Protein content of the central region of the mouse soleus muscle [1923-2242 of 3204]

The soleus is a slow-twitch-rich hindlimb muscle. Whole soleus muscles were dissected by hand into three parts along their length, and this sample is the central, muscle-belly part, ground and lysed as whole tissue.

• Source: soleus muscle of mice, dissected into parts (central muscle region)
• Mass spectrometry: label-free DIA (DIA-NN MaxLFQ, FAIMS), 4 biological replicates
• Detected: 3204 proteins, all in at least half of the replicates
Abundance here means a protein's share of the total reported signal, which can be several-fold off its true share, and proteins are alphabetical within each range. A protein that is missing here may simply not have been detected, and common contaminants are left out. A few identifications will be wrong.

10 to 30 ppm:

| Gene | Protein |
| --- | --- |
| Aarsd1 | Alanyl-tRNA editing protein Aarsd1 |
| Abi1 | Abl interactor 1 |
| Abraxas2 | BRISC complex subunit Abraxas 2 |
| Acat2 | Acetyl-CoA acetyltransferase, cytosolic |
| Acbd5 | Acyl-CoA-binding domain-containing protein 5 |
| Acin1 | Apoptotic chromatin condensation inducer in the nucleus |
| Actl6a | Actin-like protein 6A |
| Actr1a | Alpha-centractin |
| Acy1 | Aminoacylase-1 |
| Aebp1 | Adipocyte enhancer-binding protein 1 |
| Aga | N(4)-(beta-N-acetylglucosaminyl)-L-asparaginase |
| Ahcyl1 | S-adenosylhomocysteine hydrolase-like protein 1 |
| Alpk2 | Alpha-protein kinase 2 |
| Ankle2 | Ankyrin repeat and LEM domain-containing protein 2 |
| Anpep | Aminopeptidase N |
| Aoc3 | Amine oxidase [copper-containing] 3 |
| Ap2a2 | AP-2 complex subunit alpha-2 |
| Apip | Methylthioribulose-1-phosphate dehydratase |
| Apoe | Apolipoprotein E |
| Aprt | Adenine phosphoribosyltransferase |
| Arhgap17 | Rho GTPase-activating protein 17 |
| Arhgdib | Rho GDP-dissociation inhibitor 2 |
| Arl3 | ADP-ribosylation factor-like protein 3 |
| Arl8a | ADP-ribosylation factor-like protein 8A |
| Arpc1b | Actin-related protein 2/3 complex subunit 1B |
| Arpin | Arpin |
| Ass1 | Argininosuccinate synthase |
| Atp6v1d | V-type proton ATPase subunit D |
| Bax | Apoptosis regulator BAX |
| Bckdhb | 2-oxoisovalerate dehydrogenase subunit beta, mitochondrial |
| Bst2 | Bone marrow stromal antigen 2 |
| Cad | Multifunctional protein CAD |
| Camk1 | Calcium/calmodulin-dependent protein kinase type 1 |
| Cbr3 | Carbonyl reductase [NADPH] 3 |
| Cbx8 | Chromobox protein homolog 8 |
| Ccdc22 | Coiled-coil domain-containing protein 22 |
| Ccdc43 | Coiled-coil domain-containing protein 43 |
| Ccdc9b | Coiled-coil domain-containing protein 9B |
| Cdkn1b | Cyclin-dependent kinase inhibitor 1B |
| Cfh | Complement factor H |
| Cfi | Complement factor I |
| Chmp5 | Charged multivesicular body protein 5 |
| Chtop | Chromatin target of PRMT1 protein |
| Cilp | Cartilage intermediate layer protein 1 |
| Clasp1 | CLIP-associating protein 1 |
| Clpp | ATP-dependent Clp protease proteolytic subunit, mitochondrial |
| Clpx | ATP-dependent clpX-like chaperone, mitochondrial |
| Cnpy3 | Protein canopy homolog 3 |
| Cobll1 | Cordon-bleu protein-like 1 |
| Col14a1 | Collagen alpha-1(XIV) chain |
| Commd2 | COMM domain-containing protein 2 |
| Comt | Catechol O-methyltransferase |
| Cpsf7 | Cleavage and polyadenylation specificity factor subunit 7 |
| Crot | Peroxisomal carnitine O-octanoyltransferase |
| Csrp1 | Cysteine and glycine-rich protein 1 |
| Cth | Cystathionine gamma-lyase |
| Ctnnbl1 | Beta-catenin-like protein 1 |
| Ctsz | Cathepsin Z |
| Cul1 | Cullin-1 |
| Cyth1 | Cytohesin-1 |
| Czib | CXXC motif containing zinc binding protein |
| D8Ertd738e | Leydig cell tumor 10 kDa protein homolog |
| Dars2 | Aspartate--tRNA ligase, mitochondrial |
| Dbi | Acyl-CoA-binding protein |
| Dcakd | Dephospho-CoA kinase domain-containing protein |
| Dctn4 | Dynactin subunit 4 |
| Dcxr | L-xylulose reductase |
| Ddx21 | Nucleolar RNA helicase 2 |
| Dhx29 | ATP-dependent RNA helicase DHX29 |
| Dnaja1 | DnaJ homolog subfamily A member 1 |
| Dnajc5 | DnaJ homolog subfamily C member 5 |
| Dpp3 | Dipeptidyl peptidase 3 |
| Dtd1 | D-aminoacyl-tRNA deacylase 1 |
| Dync1li1 | Cytoplasmic dynein 1 light intermediate chain 1 |
| Dync1li2 | Cytoplasmic dynein 1 light intermediate chain 2 |
| Ece1 | Endothelin-converting enzyme 1 |
| Echdc3 | Enoyl-CoA hydratase domain-containing protein 3, mitochondrial |
| Edc4 | Enhancer of mRNA-decapping protein 4 |
| Ehd3 | EH domain-containing protein 3 |
| Eif4a1 | Eukaryotic initiation factor 4A-I |
| Eif4a3 | Eukaryotic initiation factor 4A-III |
| Emc1 | ER membrane protein complex subunit 1 |
| Emilin1 | EMILIN-1 |
| Endog | Endonuclease G, mitochondrial |
| Enpp3 | Ectonucleotide pyrophosphatase/phosphodiesterase family member 3 |
| Epm2aip1 | EPM2A-interacting protein 1 |
| Eps15l1 | Epidermal growth factor receptor substrate 15-like 1 |
| Erc1 | ELKS/Rab6-interacting/CAST family member 1 |
| Ergic3 | Endoplasmic reticulum-Golgi intermediate compartment protein 3 |
| Etf1 | Eukaryotic peptide chain release factor subunit 1 |
| Exoc6 | Exocyst complex component 6 |
| Fam234a | Protein FAM234A |
| Fam98b | Protein FAM98B |
| Fbp2 | Fructose-1,6-bisphosphatase isozyme 2 |
| Fdx1 | Adrenodoxin, mitochondrial |
| Fermt2 | Fermitin family homolog 2 |
| Fhip1a | FHF complex subunit HOOK-interacting protein 1A |
| Fto | Alpha-ketoglutarate-dependent dioxygenase FTO |
| Gabarapl1 | Gamma-aminobutyric acid receptor-associated protein-like 1 |
| Gabarapl2 | Gamma-aminobutyric acid receptor-associated protein-like 2 |
| Galm | Galactose mutarotase |
| Gatc | Glutamyl-tRNA(Gln) amidotransferase subunit C, mitochondrial |
| Gcn1 | Stalled ribosome sensor GCN1 |
| Glul | Glutamine synthetase |
| Gnb2 | Guanine nucleotide-binding protein G(I)/G(S)/G(T) subunit beta-2 |
| Gnpat | Dihydroxyacetone phosphate acyltransferase |
| Gnpda1 | Glucosamine-6-phosphate deaminase 1 |
| Gns | N-acetylglucosamine-6-sulfatase |
| Golga2 | Golgin subfamily A member 2 |
| Golga3 | Golgin subfamily A member 3 |
| Golga4 | Golgin subfamily A member 4 |
| Gorasp2 | Golgi reassembly-stacking protein 2 |
| Gpc1 | Glypican-1 |
| Gripap1 | GRIP1-associated protein 1 |
| Gtf2f1 | General transcription factor IIF subunit 1 |
| Guf1 | Translation factor Guf1, mitochondrial |
| H1-1 | Histone H1.1 |
| Herc4 | Probable E3 ubiquitin-protein ligase HERC4 |
| Hip1 | Huntingtin-interacting protein 1 |
| Hmcn2 | Hemicentin-2 |
| Hnrnpdl | Heterogeneous nuclear ribonucleoprotein D-like |
| Hpcal1 | Hippocalcin-like protein 1 |
| Hsd11b1 | 11-beta-hydroxysteroid dehydrogenase 1 |
| Hsd17b4 | Peroxisomal multifunctional enzyme type 2 |
| Hspa4l | Heat shock 70 kDa protein 4L |
| Igbp1 | Immunoglobulin-binding protein 1 |
| Ilf3 | Interleukin enhancer-binding factor 3 |
| Inhca | Inhibitor of carbonic anhydrase |
| Inmt | Indolethylamine N-methyltransferase |
| Inpp4b | Type II inositol 3,4-bisphosphate 4-phosphatase |
| Ipo5 | Importin-5 |
| Itih2 | Inter-alpha-trypsin inhibitor heavy chain H2 |
| Itih3 | Inter-alpha-trypsin inhibitor heavy chain H3 |
| Jmy | Junction-mediating and -regulatory protein |
| Kank2 | KN motif and ankyrin repeat domain-containing protein 2 |
| Kif1b | Kinesin-like protein KIF1B |
| Kifbp | KIF-binding protein |
| Kras | GTPase KRas |
| Lactb | Serine beta-lactamase-like protein LACTB, mitochondrial |
| Lamtor2 | Ragulator complex protein LAMTOR2 |
| Lamtor3 | Ragulator complex protein LAMTOR3 |
| Lgalsl | Galectin-related protein |
| Lnpep | Leucyl-cystinyl aminopeptidase |
| Lrrc2 | Leucine-rich repeat-containing protein 2 |
| Luc7l2 | Putative RNA-binding protein Luc7-like 2 |
| Luc7l3 | Luc7-like protein 3 |
| Macf1 | Microtubule-actin cross-linking factor 1, isoforms 1/2/3/4 |
| Map1b | Microtubule-associated protein 1B |
| Mecr | Enoyl-[acyl-carrier-protein] reductase, mitochondrial |
| Mia2 | Melanoma inhibitory activity protein 2 |
| Mief1 | Mitochondrial dynamics protein MID51 |
| Mindy1 | Ubiquitin carboxyl-terminal hydrolase MINDY-1 |
| Mlf1 | Myeloid leukemia factor 1 |
| Mmaa | Methylmalonic aciduria type A homolog, mitochondrial |
| Mmgt1 | ER membrane protein complex subunit 5 |
| Mrc1 | Macrophage mannose receptor 1 |
| Mrpl18 | Large ribosomal subunit protein uL18m |
| Mrpl28 | Large ribosomal subunit protein bL28m |
| Mrpl47 | Large ribosomal subunit protein uL29m |
| Mrpl48 | Large ribosomal subunit protein mL48 |
| Mrpl57 | Large ribosomal subunit protein mL63 |
| Mrpl58 | Large ribosomal subunit protein mL62 |
| Mrps10 | Small ribosomal subunit protein uS10m |
| Mrps14 | Small ribosomal subunit protein uS14m |
| Mrps17 | Small ribosomal subunit protein uS17m |
| Mrps18b | Small ribosomal subunit protein mS40 |
| Mrps25 | Small ribosomal subunit protein mS25 |
| Mrps28 | Small ribosomal subunit protein bS1m |
| Mrrf | Ribosome-recycling factor, mitochondrial |
| Mtch1 | Mitochondrial carrier homolog 1 |
| Mtch2 | Mitochondrial carrier homolog 2 |
| Mtnd5 | NADH-ubiquinone oxidoreductase chain 5 |
| Mtr | Methionine synthase |
| Mtx1 | Metaxin-1 |
| Myo1b | Unconventional myosin-Ib |
| Myof | Myoferlin |
| Naa25 | N-alpha-acetyltransferase 25, NatB auxiliary subunit |
| Naalad2 | N-acetylated-alpha-linked acidic dipeptidase 2 |
| Nans | N-acetylneuraminate-9-phosphate synthase |
| Naprt | Nicotinate phosphoribosyltransferase |
| Nars1 | Asparagine--tRNA ligase, cytoplasmic |
| Nek7 | Serine/threonine-protein kinase Nek7 |
| Nhlrc2 | NHL repeat-containing protein 2 |
| Nisch | Nischarin |
| Nol3 | Nucleolar protein 3 |
| Nolc1 | Nucleolar and coiled-body phosphoprotein 1 |
| Nop58 | Nucleolar protein 58 |
| Nr3c1 | Glucocorticoid receptor |
| Nt5c3b | 7-methylguanosine phosphate-specific 5'-nucleotidase |
| Nudt9 | ADP-ribose pyrophosphatase, mitochondrial |
| Nup35 | Nucleoporin NUP35 |
| Oma1 | Metalloendopeptidase OMA1, mitochondrial |
| Otud7b | OTU domain-containing protein 7B |
| Pabpn1 | Polyadenylate-binding protein 2 |
| Pafah1b2 | Platelet-activating factor acetylhydrolase IB subunit alpha2 |
| Pakap | PALM2-AKAP2 fusion protein |
| Pals2 | Protein PALS2 |
| Parp4 | Protein mono-ADP-ribosyltransferase PARP4 |
| Pars2 | Probable proline--tRNA ligase, mitochondrial |
| Pcolce | Procollagen C-endopeptidase enhancer 1 |
| Pfkfb1 | 6-phosphofructo-2-kinase/fructose-2,6-bisphosphatase 1 |
| Phf5a | PHD finger-like domain-containing protein 5A |
| Phldb1 | Pleckstrin homology-like domain family B member 1 |
| Pi4k2a | Phosphatidylinositol 4-kinase type 2-alpha |
| Pip4k2b | Phosphatidylinositol 5-phosphate 4-kinase type-2 beta |
| Plin1 | Perilipin-1 |
| Pls3 | Plastin-3 |
| Popdc1 | Popeye domain-containing protein 1 |
| Ppm1f | Protein phosphatase 1F |
| Ppme1 | Protein phosphatase methylesterase 1 |
| Ppox | Protoporphyrinogen oxidase |
| Ppp1r11 | E3 ubiquitin-protein ligase PPP1R11 |
| Ppp6c | Serine/threonine-protein phosphatase 6 catalytic subunit |
| Ppp6r1 | Serine/threonine-protein phosphatase 6 regulatory subunit 1 |
| Prkaa2 | 5'-AMP-activated protein kinase catalytic subunit alpha-2 |
| Prkcq | Protein kinase C theta type |
| Psmb2 | Proteasome subunit beta type-2 |
| Psmb5 | Proteasome subunit beta type-5 |
| Psmd10 | 26S proteasome non-ATPase regulatory subunit 10 |
| Pycr3 | Pyrroline-5-carboxylate reductase 3 |
| Q8R3Y5 | Uncharacterized protein C19orf47 homolog |
| Rab2a | Ras-related protein Rab-2A |
| Rab6a/Rab6b | Ras-related protein Rab-6A |
| Rab8b | Ras-related protein Rab-8B |
| Radil | Ras-associating and dilute domain-containing protein |
| Ralb | Ras-related protein Ral-B |
| Rbm17 | Splicing factor 45 |
| Rbm22 | Pre-mRNA-splicing factor RBM22 |
| Rhog | Rho-related GTP-binding protein RhoG |
| Rilpl1 | RILP-like protein 1 |
| Rmdn3 | Regulator of microtubule dynamics protein 3 |
| Rock2 | Rho-associated protein kinase 2 |
| Rpa3 | Replication protein A 14 kDa subunit |
| Rps29 | Small ribosomal subunit protein uS14 |
| Rtn1 | Reticulon-1 |
| Rufy1 | RUN and FYVE domain-containing protein 1 |
| Ruvbl1 | RuvB-like 1 |
| Scamp1 | Secretory carrier-associated membrane protein 1 |
| Scn4a | Sodium channel protein type 4 subunit alpha |
| Sec22b | Vesicle-trafficking protein SEC22b |
| Sec23a | Protein transport protein Sec23A |
| Sec23ip | SEC23-interacting protein |
| Serpind1 | Heparin cofactor 2 |
| Sgta | Small glutamine-rich tetratricopeptide repeat-containing protein alpha |
| Shoc2 | Leucine-rich repeat protein SHOC-2 |
| Slain2 | SLAIN motif-containing protein 2 |
| Slc16a1 | Monocarboxylate transporter 1 |
| Slc27a4 | Long-chain fatty acid transport protein 4 |
| Slc30a9 | Proton-coupled zinc antiporter SLC30A9, mitochondrial |
| Slc3a2 | Amino acid transporter heavy chain SLC3A2 |
| Smarcc2 | SWI/SNF complex subunit SMARCC2 |
| Smc1a | Structural maintenance of chromosomes protein 1A |
| Smc3 | Structural maintenance of chromosomes protein 3 |
| Smg9 | Nonsense-mediated mRNA decay factor SMG9 |
| Snrnp200 | U5 small nuclear ribonucleoprotein 200 kDa helicase |
| Sntb2 | Beta-2-syntrophin |
| Snw1 | SNW domain-containing protein 1 |
| Snx1 | Sorting nexin-1 |
| Snx27 | Sorting nexin-27 |
| Sorbs3 | Vinexin |
| Spryd4 | SPRY domain-containing protein 4 |
| Srp14 | Signal recognition particle 14 kDa protein |
| Srp54 | Signal recognition particle subunit SRP54 |
| Srpra | Signal recognition particle receptor subunit alpha |
| Srrt | Serrate RNA effector molecule homolog |
| Srsf2 | Serine/arginine-rich splicing factor 2 |
| Srsf3 | Serine/arginine-rich splicing factor 3 |
| Stau2 | Double-stranded RNA-binding protein Staufen homolog 2 |
| Steap3 | Metalloreductase STEAP3 |
| Stub1 | E3 ubiquitin-protein ligase CHIP |
| Stx8 | Syntaxin-8 |
| Styxl2 | Serine/threonine/tyrosine-interacting-like protein 2 |
| Suox | Sulfite oxidase, mitochondrial |
| Supv3l1 | ATP-dependent RNA helicase SUPV3L1, mitochondrial |
| Sympk | Symplekin |
| Tango2 | Transport and Golgi organization 2 homolog |
| Tbc1d4 | TBC1 domain family member 4 |
| Tbx15 | T-box transcription factor TBX15 |
| Tceal5 | Transcription elongation factor A protein-like 5 |
| Tcof1 | Treacle protein |
| Tefm | Transcription elongation factor, mitochondrial |
| Tigar | Fructose-2,6-bisphosphatase TIGAR |
| Timm50 | Mitochondrial import inner membrane translocase subunit TIM50 |
| Tkfc | Triokinase/FMN cyclase |
| Tmem30a | Cell cycle control protein 50A |
| Tmlhe | Trimethyllysine dioxygenase, mitochondrial |
| Tmx3 | Protein disulfide-isomerase TMX3 |
| Tnks1bp1 | 182 kDa tankyrase-1-binding protein |
| Tnpo1 | Transportin-1 |
| Tnpo2 | Transportin-2 |
| Tpp1 | Tripeptidyl-peptidase 1 |
| Trappc4 | Trafficking protein particle complex subunit 4 |
| Trmt112 | Multifunctional methyltransferase subunit TRM112-like protein |
| Tsc22d3 | TSC22 domain family protein 3 |
| Ube2g1 | Ubiquitin-conjugating enzyme E2 G1 |
| Ube2k | Ubiquitin-conjugating enzyme E2 K |
| Ube2r2 | Ubiquitin-conjugating enzyme E2 R2 |
| Ubfd1 | Ubiquitin domain-containing protein UBFD1 |
| Ubl4a | Ubiquitin-like protein 4A |
| Ubqln1 | Ubiquilin-1 |
| Ubxn6 | UBX domain-containing protein 6 |
| Ufd1 | Ubiquitin recognition factor in ER-associated degradation protein 1 |
| Ugdh | UDP-glucose 6-dehydrogenase |
| Uqcc5 | Ubiquinol-cytochrome c reductase complex assembly factor 5 |
| Uqcr10 | Cytochrome b-c1 complex subunit 9 |
| Uros | Uroporphyrinogen-III synthase |
| Use1 | Vesicle transport protein USE1 |
| Usp24 | Ubiquitin carboxyl-terminal hydrolase 24 |
| Vps25 | Vacuolar protein-sorting-associated protein 25 |
| Vps26a | Vacuolar protein sorting-associated protein 26A |
| Vps45 | Vacuolar protein sorting-associated protein 45 |
| Vps4b | Vacuolar protein sorting-associated protein 4B |
| Vtn | Vitronectin |
| Yme1l1 | ATP-dependent zinc metalloprotease YME1L1 |
| Zc3h15 | Zinc finger CCCH domain-containing protein 15 |
| Zfand6 | AN1-type zinc finger protein 6 |
| Zfr | Zinc finger RNA-binding protein |
| Zmpste24 | CAAX prenyl protease 1 homolog |
| Znf207 | BUB3-interacting and GLEBS motif-containing protein ZNF207 |
| Zyx | Zyxin |